TG 53:10

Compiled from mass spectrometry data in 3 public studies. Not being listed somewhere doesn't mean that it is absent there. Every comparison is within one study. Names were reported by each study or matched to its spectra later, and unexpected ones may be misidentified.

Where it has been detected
* skeletal muscle (Danio rerio) — 1 study
* epididymal adipose tissue (Mus musculus) — 1 study
* cerebral cortex (Mus musculus) — 1 study
* liver (Mus musculus) — 1 study
* skeletal muscle (Mus musculus) — 1 study